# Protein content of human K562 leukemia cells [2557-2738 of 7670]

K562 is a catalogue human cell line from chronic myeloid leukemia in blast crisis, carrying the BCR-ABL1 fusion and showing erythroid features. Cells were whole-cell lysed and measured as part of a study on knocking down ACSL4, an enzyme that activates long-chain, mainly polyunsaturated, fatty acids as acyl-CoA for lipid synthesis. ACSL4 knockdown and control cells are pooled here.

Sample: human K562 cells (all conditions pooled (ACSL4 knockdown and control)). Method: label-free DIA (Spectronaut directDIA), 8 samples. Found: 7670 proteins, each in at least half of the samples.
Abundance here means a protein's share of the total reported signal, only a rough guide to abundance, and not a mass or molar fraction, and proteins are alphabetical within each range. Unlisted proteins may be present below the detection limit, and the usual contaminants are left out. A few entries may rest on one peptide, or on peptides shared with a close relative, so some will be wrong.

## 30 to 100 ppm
{"Symbol": "ACAA1", "Protein name": "3-ketoacyl-CoA thiolase, peroxisomal"}
{"Symbol": "AFDN", "Protein name": "Afadin"}
{"Symbol": "AKAP17A", "Protein name": "A-kinase anchor protein 17A"}
{"Symbol": "ANAPC4", "Protein name": "Anaphase-promoting complex subunit 4"}
{"Symbol": "ARFGEF1", "Protein name": "Brefeldin A-inhibited guanine nucleotide-exchange protein 1"}
{"Symbol": "ARHGAP17", "Protein name": "Rho GTPase-activating protein 17"}
{"Symbol": "ARPP19", "Protein name": "cAMP-regulated phosphoprotein 19"}
{"Symbol": "ASCC3", "Protein name": "Activating signal cointegrator 1 complex subunit 3"}
{"Symbol": "ATG7", "Protein name": "Ubiquitin-like modifier-activating enzyme ATG7"}
{"Symbol": "ATP13A1", "Protein name": "Endoplasmic reticulum transmembrane helix translocase"}
{"Symbol": "BABAM2", "Protein name": "BRISC and BRCA1-A complex member 2"}
{"Symbol": "BAZ2A", "Protein name": "Bromodomain adjacent to zinc finger domain protein 2A"}
{"Symbol": "BCL2L1", "Protein name": "Bcl-2-like protein 1"}
{"Symbol": "BCS1L", "Protein name": "Mitochondrial chaperone BCS1"}
{"Symbol": "C8orf82", "Protein name": "UPF0598 protein C8orf82"}
{"Symbol": "CALM1/CALM2/CALM3", "Protein name": "Calmodulin-1"}
{"Symbol": "CARD10", "Protein name": "Caspase recruitment domain-containing protein 10"}
{"Symbol": "CASP3", "Protein name": "Caspase-3"}
{"Symbol": "CCDC22", "Protein name": "Coiled-coil domain-containing protein 22"}
{"Symbol": "CCDC43", "Protein name": "Coiled-coil domain-containing protein 43"}
{"Symbol": "CCDC51", "Protein name": "Mitochondrial potassium channel"}
{"Symbol": "CCDC71L", "Protein name": "Coiled-coil domain-containing protein 71L"}
{"Symbol": "CCNT1", "Protein name": "Cyclin-T1"}
{"Symbol": "CDC16", "Protein name": "Cell division cycle protein 16 homolog"}
{"Symbol": "CDC20", "Protein name": "Cell division cycle protein 20 homolog"}
{"Symbol": "CDC6", "Protein name": "Cell division control protein 6 homolog"}
{"Symbol": "CENPC", "Protein name": "Centromere protein C"}
{"Symbol": "CFAP45", "Protein name": "Cilia- and flagella-associated protein 45"}
{"Symbol": "CHD1L", "Protein name": "Chromodomain-helicase-DNA-binding protein 1-like"}
{"Symbol": "CHID1", "Protein name": "Chitinase domain-containing protein 1"}
{"Symbol": "CHRAC1", "Protein name": "Chromatin accessibility complex protein 1"}
{"Symbol": "CKS1B", "Protein name": "Cyclin-dependent kinases regulatory subunit 1"}
{"Symbol": "CLCN7", "Protein name": "H(+)/Cl(-) exchange transporter 7"}
{"Symbol": "CLPTM1", "Protein name": "Putative lipid scramblase CLPTM1"}
{"Symbol": "CNOT2", "Protein name": "CCR4-NOT transcription complex subunit 2"}
{"Symbol": "CNOT3", "Protein name": "CCR4-NOT transcription complex subunit 3"}
{"Symbol": "COA3", "Protein name": "Cytochrome c oxidase assembly factor 3 homolog, mitochondrial"}
{"Symbol": "COA7", "Protein name": "Cytochrome c oxidase assembly factor 7"}
{"Symbol": "CSRP1", "Protein name": "Cysteine and glycine-rich protein 1"}
{"Symbol": "CTR9", "Protein name": "RNA polymerase-associated protein CTR9 homolog"}
{"Symbol": "DCAF16", "Protein name": "DDB1- and CUL4-associated factor 16"}
{"Symbol": "DCAF7", "Protein name": "DDB1- and CUL4-associated factor 7"}
{"Symbol": "DCTD", "Protein name": "Deoxycytidylate deaminase"}
{"Symbol": "DCTN4", "Protein name": "Dynactin subunit 4"}
{"Symbol": "DERPC", "Protein name": "Decreased expression in renal and prostate cancer protein"}
{"Symbol": "DHODH", "Protein name": "Dihydroorotate dehydrogenase (quinone), mitochondrial"}
{"Symbol": "DUSP9", "Protein name": "Dual specificity protein phosphatase 9"}
{"Symbol": "EEF1A2", "Protein name": "Elongation factor 1-alpha 2"}
{"Symbol": "ELP4", "Protein name": "Elongator complex protein 4"}
{"Symbol": "EMC6", "Protein name": "ER membrane protein complex subunit 6"}
{"Symbol": "ERI1", "Protein name": "3'-5' exoribonuclease 1"}
{"Symbol": "EXOC5", "Protein name": "Exocyst complex component 5"}
{"Symbol": "FADS2", "Protein name": "Acyl-CoA 6-desaturase"}
{"Symbol": "FASTKD2", "Protein name": "FAST kinase domain-containing protein 2, mitochondrial"}
{"Symbol": "FBXO22", "Protein name": "F-box only protein 22"}
{"Symbol": "FECH", "Protein name": "Ferrochelatase, mitochondrial"}
{"Symbol": "FNTA", "Protein name": "Protein farnesyltransferase/geranylgeranyltransferase type-1 subunit alpha"}
{"Symbol": "GATD1", "Protein name": "Glutamine amidotransferase-like class 1 domain-containing protein 1"}
{"Symbol": "GEMIN2", "Protein name": "Gem-associated protein 2"}
{"Symbol": "GIPC1", "Protein name": "PDZ domain-containing protein GIPC1"}
{"Symbol": "GNE", "Protein name": "Bifunctional UDP-N-acetylglucosamine 2-epimerase/N-acetylmannosamine kinase"}
{"Symbol": "GOLGA2", "Protein name": "Golgin subfamily A member 2"}
{"Symbol": "GSPT2", "Protein name": "Eukaryotic peptide chain release factor GTP-binding subunit ERF3B"}
{"Symbol": "HDHD3", "Protein name": "Haloacid dehalogenase-like hydrolase domain-containing protein 3"}
{"Symbol": "HDHD5", "Protein name": "Haloacid dehalogenase-like hydrolase domain-containing 5"}
{"Symbol": "HMGN5", "Protein name": "High mobility group nucleosome-binding domain-containing protein 5"}
{"Symbol": "HMOX2", "Protein name": "Heme oxygenase 2"}
{"Symbol": "IBA57", "Protein name": "Iron-sulfur cluster assembly factor IBA57, mitochondrial"}
{"Symbol": "IKBIP", "Protein name": "Inhibitor of nuclear factor kappa-B kinase-interacting protein"}
{"Symbol": "INTS9", "Protein name": "Integrator complex subunit 9"}
{"Symbol": "JAGN1", "Protein name": "Protein jagunal homolog 1"}
{"Symbol": "JMJD6", "Protein name": "Bifunctional arginine demethylase and lysyl-hydroxylase JMJD6"}
{"Symbol": "KIN", "Protein name": "DNA/RNA-binding protein KIN17"}
{"Symbol": "KSR1", "Protein name": "Kinase suppressor of Ras 1"}
{"Symbol": "LANCL2", "Protein name": "LanC-like protein 2"}
{"Symbol": "LEO1", "Protein name": "RNA polymerase-associated protein LEO1"}
{"Symbol": "LUZP1", "Protein name": "Leucine zipper protein 1"}
{"Symbol": "LZIC", "Protein name": "Protein LZIC"}
{"Symbol": "MAGEB1", "Protein name": "Melanoma-associated antigen B1"}
{"Symbol": "MAN2C1", "Protein name": "Alpha-mannosidase 2C1"}
{"Symbol": "MCCC1", "Protein name": "Methylcrotonoyl-CoA carboxylase subunit alpha, mitochondrial"}
{"Symbol": "MCL1", "Protein name": "Induced myeloid leukemia cell differentiation protein Mcl-1"}
{"Symbol": "MCM10", "Protein name": "Protein MCM10 homolog"}
{"Symbol": "MED1", "Protein name": "Mediator of RNA polymerase II transcription subunit 1"}
{"Symbol": "METTL2B", "Protein name": "tRNA N(3)-cytidine methyltransferase METTL2B"}
{"Symbol": "MIX23", "Protein name": "Protein MIX23"}
{"Symbol": "MPC2", "Protein name": "Mitochondrial pyruvate carrier 2"}
{"Symbol": "MRPL34", "Protein name": "Large ribosomal subunit protein bL34m"}
{"Symbol": "MRPS10", "Protein name": "Small ribosomal subunit protein uS10m"}
{"Symbol": "NAPG", "Protein name": "Gamma-soluble NSF attachment protein"}
{"Symbol": "NDUFA6", "Protein name": "NADH dehydrogenase [ubiquinone] 1 alpha subcomplex subunit 6"}
{"Symbol": "NHLRC2", "Protein name": "NHL repeat-containing protein 2"}
{"Symbol": "NIFK", "Protein name": "MKI67 FHA domain-interacting nucleolar phosphoprotein"}
{"Symbol": "NLRP2", "Protein name": "NACHT, LRR and PYD domains-containing protein 2"}
{"Symbol": "NRF1", "Protein name": "Nuclear respiratory factor 1"}
{"Symbol": "NUBP2", "Protein name": "Cytosolic Fe-S cluster assembly factor NUBP2"}
{"Symbol": "OGFOD1", "Protein name": "Prolyl 3-hydroxylase OGFOD1"}
{"Symbol": "OGFR", "Protein name": "Opioid growth factor receptor"}
{"Symbol": "OGT", "Protein name": "UDP-N-acetylglucosamine--peptide N-acetylglucosaminyltransferase 110 kDa subunit"}
{"Symbol": "OPA1", "Protein name": "Dynamin-like GTPase OPA1, mitochondrial"}
{"Symbol": "ORC5", "Protein name": "Origin recognition complex subunit 5"}
{"Symbol": "OTULIN", "Protein name": "Ubiquitin thioesterase otulin"}
{"Symbol": "PARN", "Protein name": "Poly(A)-specific ribonuclease PARN"}
{"Symbol": "PAXX", "Protein name": "Protein PAXX"}
{"Symbol": "PCYOX1", "Protein name": "Prenylcysteine oxidase 1"}
{"Symbol": "PDHX", "Protein name": "Pyruvate dehydrogenase protein X component, mitochondrial"}
{"Symbol": "PHF23", "Protein name": "PHD finger protein 23"}
{"Symbol": "PIK3R4", "Protein name": "Phosphoinositide 3-kinase regulatory subunit 4"}
{"Symbol": "PINX1", "Protein name": "PIN2/TERF1-interacting telomerase inhibitor 1"}
{"Symbol": "POLD2", "Protein name": "DNA polymerase delta subunit 2"}
{"Symbol": "POLR2L", "Protein name": "DNA-directed RNA polymerases I, II, and III subunit RPABC5"}
{"Symbol": "POLRMT", "Protein name": "DNA-directed RNA polymerase, mitochondrial"}
{"Symbol": "PPP1R18", "Protein name": "Phostensin"}
{"Symbol": "PPP4R3A", "Protein name": "Serine/threonine-protein phosphatase 4 regulatory subunit 3A"}
{"Symbol": "PPP6R3", "Protein name": "Serine/threonine-protein phosphatase 6 regulatory subunit 3"}
{"Symbol": "PPWD1", "Protein name": "Peptidylprolyl isomerase domain and WD repeat-containing protein 1"}
{"Symbol": "PROCR", "Protein name": "Endothelial protein C receptor"}
{"Symbol": "PSME3IP1", "Protein name": "PSME3-interacting protein"}
{"Symbol": "PTDSS2", "Protein name": "Phosphatidylserine synthase 2"}
{"Symbol": "PTP4A1", "Protein name": "Protein tyrosine phosphatase type IVA 1"}
{"Symbol": "QTRT1", "Protein name": "Queuine tRNA-ribosyltransferase catalytic subunit 1"}
{"Symbol": "RAB5B", "Protein name": "Ras-related protein Rab-5B"}
{"Symbol": "RAB9A", "Protein name": "Ras-related protein Rab-9A"}
{"Symbol": "RACGAP1", "Protein name": "Rac GTPase-activating protein 1"}
{"Symbol": "RAD23A", "Protein name": "UV excision repair protein RAD23 homolog A"}
{"Symbol": "RALA", "Protein name": "Ras-related protein Ral-A"}
{"Symbol": "RALB", "Protein name": "Ras-related protein Ral-B"}
{"Symbol": "RARS2", "Protein name": "Probable arginine--tRNA ligase, mitochondrial"}
{"Symbol": "RBM33", "Protein name": "RNA-binding protein 33"}
{"Symbol": "RIOK2", "Protein name": "Serine/threonine-protein kinase RIO2"}
{"Symbol": "RMDN1", "Protein name": "Regulator of microtubule dynamics protein 1"}
{"Symbol": "RPE", "Protein name": "Ribulose-phosphate 3-epimerase"}
{"Symbol": "RPL37A", "Protein name": "Large ribosomal subunit protein eL43"}
{"Symbol": "RPLP0P6", "Protein name": "Putative ribosomal protein uL10-like"}
{"Symbol": "RPS6KB2", "Protein name": "Ribosomal protein S6 kinase beta-2"}
{"Symbol": "RRBP1", "Protein name": "Ribosome-binding protein 1"}
{"Symbol": "SCML2", "Protein name": "Sex comb on midleg-like protein 2"}
{"Symbol": "SDCBP", "Protein name": "Syntenin-1"}
{"Symbol": "SEC22B", "Protein name": "Vesicle-trafficking protein SEC22b"}
{"Symbol": "SLC39A10", "Protein name": "Zinc transporter ZIP10"}
{"Symbol": "SMARCD2", "Protein name": "SWI/SNF-related matrix-associated actin-dependent regulator of chromatin subfamily D member 2"}
{"Symbol": "SMARCD3", "Protein name": "SWI/SNF-related matrix-associated actin-dependent regulator of chromatin subfamily D member 3"}
{"Symbol": "SMYD5", "Protein name": "Protein-lysine N-trimethyltransferase SMYD5"}
{"Symbol": "SNRNP27", "Protein name": "U4/U6.U5 small nuclear ribonucleoprotein 27 kDa protein"}
{"Symbol": "SNX17", "Protein name": "Sorting nexin-17"}
{"Symbol": "SORT1", "Protein name": "Sortilin"}
{"Symbol": "SPRYD4", "Protein name": "SPRY domain-containing protein 4"}
{"Symbol": "SQLE", "Protein name": "Squalene monooxygenase"}
{"Symbol": "SQSTM1", "Protein name": "Sequestosome-1"}
{"Symbol": "SRP19", "Protein name": "Signal recognition particle 19 kDa protein"}
{"Symbol": "SRPK2", "Protein name": "SRSF protein kinase 2"}
{"Symbol": "STAU2", "Protein name": "Double-stranded RNA-binding protein Staufen homolog 2"}
{"Symbol": "STRIP1", "Protein name": "Striatin-interacting protein 1"}
{"Symbol": "STX12", "Protein name": "Syntaxin-12"}
{"Symbol": "STXBP5", "Protein name": "Syntaxin-binding protein 5"}
{"Symbol": "SYK", "Protein name": "Tyrosine-protein kinase SYK"}
{"Symbol": "TBL1X", "Protein name": "F-box-like/WD repeat-containing protein TBL1X"}
{"Symbol": "TCAF1", "Protein name": "TRPM8 channel-associated factor 1"}
{"Symbol": "TDRD5", "Protein name": "Tudor domain-containing protein 5"}
{"Symbol": "TEX10", "Protein name": "Testis-expressed protein 10"}
{"Symbol": "TGM2", "Protein name": "Protein-glutamine gamma-glutamyltransferase 2"}
{"Symbol": "TIMM21", "Protein name": "Mitochondrial import inner membrane translocase subunit Tim21"}
{"Symbol": "TIMM22", "Protein name": "Mitochondrial import inner membrane translocase subunit Tim22"}
{"Symbol": "TMEM205", "Protein name": "Transmembrane protein 205"}
{"Symbol": "TMEM70", "Protein name": "Transmembrane protein 70, mitochondrial"}
{"Symbol": "TRMT112", "Protein name": "Multifunctional methyltransferase subunit TRM112-like protein"}
{"Symbol": "TRMT6", "Protein name": "tRNA (adenine(58)-N(1))-methyltransferase non-catalytic subunit TRM6"}
{"Symbol": "TWF1", "Protein name": "Twinfilin-1"}
{"Symbol": "TXLNG", "Protein name": "Gamma-taxilin"}
{"Symbol": "TXNDC12", "Protein name": "Thioredoxin domain-containing protein 12"}
{"Symbol": "UBE3C", "Protein name": "Ubiquitin-protein ligase E3C"}
{"Symbol": "UBXN7", "Protein name": "UBX domain-containing protein 7"}
{"Symbol": "USP48", "Protein name": "Ubiquitin carboxyl-terminal hydrolase 48"}
{"Symbol": "UTP3", "Protein name": "Something about silencing protein 10"}
{"Symbol": "VPS11", "Protein name": "Vacuolar protein sorting-associated protein 11 homolog"}
{"Symbol": "VPS33B", "Protein name": "Vacuolar protein sorting-associated protein 33B"}
{"Symbol": "WASHC5", "Protein name": "WASH complex subunit 5"}
{"Symbol": "WDCP", "Protein name": "WD repeat and coiled-coil-containing protein"}
{"Symbol": "YOD1", "Protein name": "Ubiquitin thioesterase OTU1"}
{"Symbol": "ZC3H14", "Protein name": "Zinc finger CCCH domain-containing protein 14"}
{"Symbol": "ZCCHC3", "Protein name": "Zinc finger CCHC domain-containing protein 3"}
{"Symbol": "ZFP91", "Protein name": "E3 ubiquitin-protein ligase ZFP91"}